Title: PE O-36:4

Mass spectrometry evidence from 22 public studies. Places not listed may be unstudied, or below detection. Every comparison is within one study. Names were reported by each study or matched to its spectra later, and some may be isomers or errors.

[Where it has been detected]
• liver (Mus musculus)  4 studies
• blood plasma (Homo sapiens)  2 studies
• cerebral cortex (Mus musculus)  2 studies
• blood serum (Mus musculus)  2 studies
• BT-549 cells (Homo sapiens)  1 study
• cerebrospinal fluid (Homo sapiens)  1 study
• brain organoids (Homo sapiens)  1 study
• MIA PaCa-2 cells (Homo sapiens)  1 study
• frontal cortex (Homo sapiens)  1 study
• brown adipose tissue (Mus musculus)  1 study
• testis (Mus musculus)  1 study
• epididymal adipose tissue (Mus musculus)  1 study
• skeletal muscle (Mus musculus)  1 study
• heart (Mus musculus)  1 study
• brain (Mus musculus)  1 study
• spinal cord (Mus musculus)  1 study
• feces (Mus musculus)  1 study
• blood serum (Rattus norvegicus)  1 study
• hippocampus (Rattus norvegicus)  1 study
• heart (Rattus norvegicus)  1 study
• kidney (Rattus norvegicus)  1 study
• lung (Rattus norvegicus)  1 study
• liver (Rattus norvegicus)  1 study
• blood plasma (Rattus norvegicus)  1 study

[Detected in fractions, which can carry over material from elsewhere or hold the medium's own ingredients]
• blood plasma, HDL (Homo sapiens)  1 study
• frontal cortex, extracellular vesicles (Homo sapiens)  1 study

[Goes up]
• high-fat diet vs chow diet, both with plain water, in serum of adult male C57BL/6 mice: 1.7× (n=11)
• Fads2 knockout vs wild type, in brown adipose tissue of 8-10 week old male C57BL/6J mice: 2.4× (n=3)